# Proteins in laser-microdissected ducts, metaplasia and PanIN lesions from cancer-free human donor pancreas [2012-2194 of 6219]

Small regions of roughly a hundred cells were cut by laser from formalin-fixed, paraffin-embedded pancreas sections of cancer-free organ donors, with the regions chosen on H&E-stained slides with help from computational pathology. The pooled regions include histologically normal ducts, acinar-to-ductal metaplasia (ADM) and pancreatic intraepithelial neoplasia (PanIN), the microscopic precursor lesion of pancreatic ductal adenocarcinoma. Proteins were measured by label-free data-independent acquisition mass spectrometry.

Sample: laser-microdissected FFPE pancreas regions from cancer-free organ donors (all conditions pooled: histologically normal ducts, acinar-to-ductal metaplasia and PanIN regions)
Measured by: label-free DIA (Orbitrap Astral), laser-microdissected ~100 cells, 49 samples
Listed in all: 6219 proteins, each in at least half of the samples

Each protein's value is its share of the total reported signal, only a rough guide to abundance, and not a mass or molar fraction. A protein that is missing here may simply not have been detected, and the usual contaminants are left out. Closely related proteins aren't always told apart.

MRPL38 – Large ribosomal subunit protein mL38 [Q96DV4]	69 ppm
PBXIP1 – Pre-B-cell leukemia transcription factor-interacting protein 1 [Q96AQ6]	69 ppm
PRKAG1 – 5'-AMP-activated protein kinase subunit gamma-1 [P54619]	69 ppm
CSNK1A1 – Casein kinase I isoform alpha [P48729]	69 ppm
NAA15 – N-alpha-acetyltransferase 15, NatA auxiliary subunit [Q9BXJ9]	69 ppm
FBLIM1 – Filamin-binding LIM protein 1 [Q8WUP2]	69 ppm
ATP5MK – ATP synthase F(0) complex subunit k, mitochondrial [Q96IX5]	69 ppm
AARS2 – Alanine--tRNA ligase, mitochondrial [Q5JTZ9]	69 ppm
MFSD10 – Major facilitator superfamily domain-containing protein 10 [Q14728]	69 ppm
DCTN3 – Dynactin subunit 3 [O75935]	69 ppm
CRKL – Crk-like protein [P46109]	69 ppm
PLS3 – Plastin-3 [P13797]	69 ppm
SMARCA5 – SWI/SNF-related matrix-associated actin-dependent regulator of chromatin subfamily A member 5 [O60264]	69 ppm
EIF4E – Eukaryotic translation initiation factor 4E [P06730]	69 ppm
CHMP1A – Charged multivesicular body protein 1a [Q9HD42]	69 ppm
POLR2B – DNA-directed RNA polymerase II subunit RPB2 [P30876]	68 ppm
PIP4K2C – Phosphatidylinositol 5-phosphate 4-kinase type-2 gamma [Q8TBX8]	68 ppm
MYG1 – MYG1 exonuclease [Q9HB07]	68 ppm
GALNT2 – Polypeptide N-acetylgalactosaminyltransferase 2 [Q10471]	68 ppm
MYBBP1A – Myb-binding protein 1A [Q9BQG0]	68 ppm
GCG – Pro-glucagon [P01275]	68 ppm, seen in 38 of 49
CA9 – Carbonic anhydrase 9 [Q16790]	68 ppm, seen in 35 of 49
CTNNBL1 – Beta-catenin-like protein 1 [Q8WYA6]	68 ppm
MPI – Mannose-6-phosphate isomerase [P34949]	68 ppm
ZMYM2 – Zinc finger MYM-type protein 2 [Q9UBW7]	68 ppm, seen in 42 of 49
CENPV – Centromere protein V [Q7Z7K6]	68 ppm
PPT1 – Palmitoyl-protein thioesterase 1 [P50897]	68 ppm, seen in 48 of 49
ITGAV – Integrin alpha-V [P06756]	68 ppm
PYCARD – Apoptosis-associated speck-like protein containing a CARD [Q9ULZ3]	68 ppm
DDX19A – ATP-dependent RNA helicase DDX19A [Q9NUU7]	68 ppm
LAMB3 – Laminin subunit beta-3 [Q13751]	68 ppm, seen in 48 of 49
PSMD10 – 26S proteasome non-ATPase regulatory subunit 10 [O75832]	68 ppm
HSPH1 – Heat shock protein 105 kDa [Q92598]	68 ppm
DECR2 – Peroxisomal 2,4-dienoyl-CoA reductase [(3E)-enoyl-CoA-producing] [Q9NUI1]	68 ppm
CGN – Cingulin [Q9P2M7]	68 ppm
PRPF3 – U4/U6 small nuclear ribonucleoprotein Prp3 [O43395]	68 ppm
EHMT2 – Histone-lysine N-methyltransferase EHMT2 [Q96KQ7]	67 ppm, seen in 43 of 49
PDZD11 – PDZ domain-containing protein 11 [Q5EBL8]	67 ppm
DST – Dystonin [Q03001]	67 ppm
ACSL3 – Fatty acid CoA ligase Acsl3 [O95573]	67 ppm
COBLL1 – Cordon-bleu protein-like 1 [Q53SF7]	67 ppm
PTGR2 – Prostaglandin reductase 2 [Q8N8N7]	67 ppm
ECPAS – Proteasome adapter and scaffold protein ECM29 [Q5VYK3]	67 ppm
STMN1 – Stathmin [P16949]	67 ppm, seen in 48 of 49
FUCA1 – Tissue alpha-L-fucosidase [P04066]	67 ppm
AP2A2 – AP-2 complex subunit alpha-2 [O94973]	67 ppm
CBR4 – 3-oxoacyl-[acyl-carrier-protein] reductase [Q8N4T8]	67 ppm
ACSF3 – Malonate--CoA ligase ACSF3, mitochondrial [Q4G176]	67 ppm
NFKB1 – Nuclear factor NF-kappa-B p105 subunit [P19838]	67 ppm
L2HGDH – L-2-hydroxyglutarate dehydrogenase, mitochondrial [Q9H9P8]	67 ppm
CNOT1 – CCR4-NOT transcription complex subunit 1 [A5YKK6]	67 ppm
DYNC1LI2 – Cytoplasmic dynein 1 light intermediate chain 2 [O43237]	67 ppm
CEPT1 – Choline/ethanolaminephosphotransferase 1 [Q9Y6K0]	67 ppm
FKBP9 – Peptidyl-prolyl cis-trans isomerase FKBP9 [O95302]	67 ppm
NUP155 – Nuclear pore complex protein Nup155 [O75694]	67 ppm
GHITM – Growth hormone-inducible transmembrane protein [Q9H3K2]	67 ppm, seen in 48 of 49
MAGED2 – Melanoma-associated antigen D2 [Q9UNF1]	67 ppm, seen in 48 of 49
FREM2 – FRAS1-related extracellular matrix protein 2 [Q5SZK8]	67 ppm, seen in 41 of 49
APPL1 – DCC-interacting protein 13-alpha [Q9UKG1]	67 ppm
CD74 – HLA class II histocompatibility antigen gamma chain [P04233]	66 ppm, seen in 47 of 49
COG2 – Conserved oligomeric Golgi complex subunit 2 [Q14746]	66 ppm
NUBP1 – Cytosolic Fe-S cluster assembly factor NUBP1 [P53384]	66 ppm, seen in 47 of 49
ACSL5 – Long-chain-fatty-acid--CoA ligase 5 [Q9ULC5]	66 ppm
STRN – Striatin [O43815]	66 ppm
UBE2L6 – Ubiquitin/ISG15-conjugating enzyme E2 L6 [O14933]	66 ppm, seen in 48 of 49
STX4 – Syntaxin-4 [Q12846]	66 ppm, seen in 48 of 49
MVB12A – Multivesicular body subunit 12A [Q96EY5]	66 ppm, seen in 46 of 49
NFIB – Nuclear factor 1 B-type [O00712]	66 ppm
METAP2 – Methionine aminopeptidase 2 [P50579]	66 ppm
DRG1 – Developmentally-regulated GTP-binding protein 1 [Q9Y295]	66 ppm
RNASET2 – Ribonuclease T2 [O00584]	66 ppm
NSDHL – Sterol-4-alpha-carboxylate 3-dehydrogenase, decarboxylating [Q15738]	66 ppm
NELFB – Negative elongation factor B [Q8WX92]	66 ppm
ITPR2 – Inositol 1,4,5-trisphosphate-gated calcium channel ITPR2 [Q14571]	66 ppm
CTSH – Pro-cathepsin H [P09668]	66 ppm
VPS25 – Vacuolar protein-sorting-associated protein 25 [Q9BRG1]	66 ppm
MMAB – Corrinoid adenosyltransferase MMAB [Q96EY8]	66 ppm, seen in 48 of 49
ATXN2L – Ataxin-2-like protein [Q8WWM7]	66 ppm
PPP1CC – Serine/threonine-protein phosphatase PP1-gamma catalytic subunit [P36873]	66 ppm
CIB1 – Calcium and integrin-binding protein 1 [Q99828]	66 ppm
UNC45A – Protein unc-45 homolog A [Q9H3U1]	65 ppm
MCEE – Methylmalonyl-CoA epimerase, mitochondrial [Q96PE7]	65 ppm, seen in 43 of 49
RALBP1 – RalA-binding protein 1 [Q15311]	65 ppm
SYTL1 – Synaptotagmin-like protein 1 [Q8IYJ3]	65 ppm
SEC63 – Translocation protein SEC63 homolog [Q9UGP8]	65 ppm
LACTB2 – Endoribonuclease LACTB2 [Q53H82]	65 ppm, seen in 48 of 49
CCS – Copper chaperone for superoxide dismutase [O14618]	65 ppm, seen in 48 of 49
ASH2L – Set1/Ash2 histone methyltransferase complex subunit ASH2 [Q9UBL3]	65 ppm
ADH1B – All-trans-retinol dehydrogenase [NAD(+)] ADH1B [P00325]	65 ppm, seen in 46 of 49
CCDC137 – Coiled-coil domain-containing protein 137 [Q6PK04]	65 ppm, seen in 40 of 49
TOM1L1 – TOM1-like protein 1 [O75674]	65 ppm
PPP6R2 – Serine/threonine-protein phosphatase 6 regulatory subunit 2 [O75170]	65 ppm, seen in 48 of 49
AKR1C2 – Aldo-keto reductase family 1 member C2 [P52895]	65 ppm, seen in 46 of 49
SNX6 – Sorting nexin-6 [Q9UNH7]	65 ppm
GALNT12 – Polypeptide N-acetylgalactosaminyltransferase 12 [Q8IXK2]	65 ppm
CDK11B – Cyclin-dependent kinase 11B [P21127]	65 ppm
ABI1 – Abl interactor 1 [Q8IZP0]	64 ppm
SUN2 – SUN domain-containing protein 2 [Q9UH99]	64 ppm
ABHD16A – Phosphatidylserine lipase ABHD16A [O95870]	64 ppm
TLN2 – Talin-2 [Q9Y4G6]	64 ppm
UNC119B – Protein unc-119 homolog B [A6NIH7]	64 ppm, seen in 48 of 49
EXOC3 – Exocyst complex component 3 [O60645]	64 ppm
FAM20B – Glycosaminoglycan xylosylkinase [O75063]	64 ppm
LAMA5 – Laminin subunit alpha-5 [O15230]	64 ppm, seen in 46 of 49
PEA15 – Astrocytic phosphoprotein PEA-15 [Q15121]	64 ppm
GPR39 – G-protein coupled receptor 39 [O43194]	64 ppm, seen in 48 of 49
CHMP6 – Charged multivesicular body protein 6 [Q96FZ7]	64 ppm
LETM1 – Mitochondrial proton/calcium exchanger protein [O95202]	64 ppm
KPNA6 – Importin subunit alpha-7 [O60684]	64 ppm
PFDN1 – Prefoldin subunit 1 [O60925]	64 ppm
RALB – Ras-related protein Ral-B [P11234]	64 ppm
TLK1 – Serine/threonine-protein kinase tousled-like 1 [Q9UKI8]	64 ppm, seen in 48 of 49
INPP1 – Inositol polyphosphate 1-phosphatase [P49441]	64 ppm
FUNDC2 – FUN14 domain-containing protein 2 [Q9BWH2]	64 ppm
FAM3D – Protein FAM3D [Q96BQ1]	64 ppm, seen in 40 of 49
IPO7 – Importin-7 [O95373]	64 ppm
DBR1 – Lariat debranching enzyme [Q9UK59]	64 ppm
CYP3A5 – Cytochrome P450 3A5 [P20815]	64 ppm, seen in 48 of 49
AGFG1 – Arf-GAP domain and FG repeat-containing protein 1 [P52594]	64 ppm
GARS1 – Glycine--tRNA ligase [P41250]	64 ppm
RAB6C – Ras-related protein Rab-6C [Q9H0N0]	64 ppm
DDX27 – Probable ATP-dependent RNA helicase DDX27 [Q96GQ7]	63 ppm
IL1RN – Interleukin-1 receptor antagonist protein [P18510]	63 ppm, seen in 43 of 49
TF – Serotransferrin [P02787]	63 ppm
HMGN2 – Non-histone chromosomal protein HMG-17 [P05204]	63 ppm, seen in 48 of 49
AP3D1 – AP-3 complex subunit delta-1 [O14617]	63 ppm
PFDN2 – Prefoldin subunit 2 [Q9UHV9]	63 ppm
HM13 – Signal peptide peptidase [Q8TCT9]	63 ppm
RRS1 – Ribosome biogenesis regulatory protein homolog [Q15050]	63 ppm
PDE12 – 2',5'-phosphodiesterase 12 [Q6L8Q7]	63 ppm
FUT3 – 3-galactosyl-N-acetylglucosaminide 4-alpha-L-fucosyltransferase FUT3 [P21217]	63 ppm, seen in 45 of 49
CERS2 – Ceramide synthase 2 [Q96G23]	63 ppm, seen in 47 of 49
MSH2 – DNA mismatch repair protein Msh2 [P43246]	63 ppm
MFAP1 – Microfibrillar-associated protein 1 [P55081]	63 ppm
ACOX1 – Peroxisomal acyl-coenzyme A oxidase 1 [Q15067]	63 ppm, seen in 48 of 49
COMTD1 – Catechol O-methyltransferase domain-containing protein 1 [Q86VU5]	63 ppm
NRM – Nurim [Q8IXM6]	63 ppm
EPS15 – Epidermal growth factor receptor substrate 15 [P42566]	63 ppm
ALDH1A2 – Retinal dehydrogenase 2 [O94788]	63 ppm, seen in 41 of 49
VPS13C – Intermembrane lipid transfer protein VPS13C [Q709C8]	63 ppm
YY1 – Transcriptional repressor protein YY1 [P25490]	62 ppm
EIF2B3 – Translation initiation factor eIF2B subunit gamma [Q9NR50]	62 ppm
SDF4 – 45 kDa calcium-binding protein [Q9BRK5]	62 ppm
CFAP99 – Cilia- and flagella-associated protein 99 [D6REC4]	62 ppm
NOP2 – 28S rRNA (cytosine(4447)-C(5))-methyltransferase [P46087]	62 ppm
AGT – Angiotensinogen [P01019]	62 ppm, seen in 47 of 49
UTRN – Utrophin [P46939]	62 ppm
DCTD – Deoxycytidylate deaminase [P32321]	62 ppm
BLOC1S3 – Biogenesis of lysosome-related organelles complex 1 subunit 3 [Q6QNY0]	62 ppm, seen in 48 of 49
PRRC2C – Protein PRRC2C [Q9Y520]	62 ppm
SULT1B1 – Sulfotransferase 1B1 [O43704]	62 ppm, seen in 28 of 49
APOO – MICOS complex subunit MIC26 [Q9BUR5]	62 ppm
ZFR – Zinc finger RNA-binding protein [Q96KR1]	62 ppm
SNTB2 – Beta-2-syntrophin [Q13425]	62 ppm
GOLGA2 – Golgin subfamily A member 2 [Q08379]	62 ppm
ZCCHC8 – Zinc finger CCHC domain-containing protein 8 [Q6NZY4]	62 ppm
TPP2 – Tripeptidyl-peptidase 2 [P29144]	62 ppm
PPIL1 – Peptidyl-prolyl cis-trans isomerase-like 1 [Q9Y3C6]	62 ppm
WRNIP1 – ATPase WRNIP1 [Q96S55]	62 ppm
GPX4 – Phospholipid hydroperoxide glutathione peroxidase GPX4 [P36969]	62 ppm
PSMD6 – 26S proteasome non-ATPase regulatory subunit 6 [Q15008]	62 ppm
SMAP1 – Stromal membrane-associated protein 1 [Q8IYB5]	62 ppm
FNBP1L – Formin-binding protein 1-like [Q5T0N5]	62 ppm
RANGAP1 – Ran GTPase-activating protein 1 [P46060]	62 ppm
NUP88 – Nuclear pore complex protein Nup88 [Q99567]	62 ppm
RBM15 – RNA-binding protein 15 [Q96T37]	62 ppm
COL21A1 – Collagen alpha-1(XXI) chain [Q96P44]	62 ppm, seen in 36 of 49
MRPL58 – Large ribosomal subunit protein mL62 [Q14197]	61 ppm
RRP15 – RRP15-like protein [Q9Y3B9]	61 ppm
ADRM1 – Proteasomal ubiquitin receptor ADRM1 [Q16186]	61 ppm, seen in 48 of 49
NAP1L1 – Nucleosome assembly protein 1-like 1 [P55209]	61 ppm
TRPM4 – Transient receptor potential cation channel subfamily M member 4 [Q8TD43]	61 ppm
ZMPSTE24 – CAAX prenyl protease 1 homolog [O75844]	61 ppm
MATN2 – Matrilin-2 [O00339]	61 ppm, seen in 45 of 49
MRRF – Ribosome-recycling factor, mitochondrial [Q96E11]	61 ppm, seen in 46 of 49
TOMM20 – Mitochondrial import receptor subunit TOM20 homolog [Q15388]	61 ppm
ATP6V1G1 – V-type proton ATPase subunit G 1 [O75348]	61 ppm
NDUFAF3 – NADH dehydrogenase [ubiquinone] 1 alpha subcomplex assembly factor 3 [Q9BU61]	61 ppm, seen in 48 of 49
GNA13 – Guanine nucleotide-binding protein subunit alpha-13 [Q14344]	61 ppm
MRPS27 – Small ribosomal subunit protein mS27 [Q92552]	61 ppm
FERMT3 – Fermitin family homolog 3 [Q86UX7]	61 ppm
BROX – BRO1 domain-containing protein BROX [Q5VW32]	61 ppm
RBM22 – Pre-mRNA-splicing factor RBM22 [Q9NW64]	61 ppm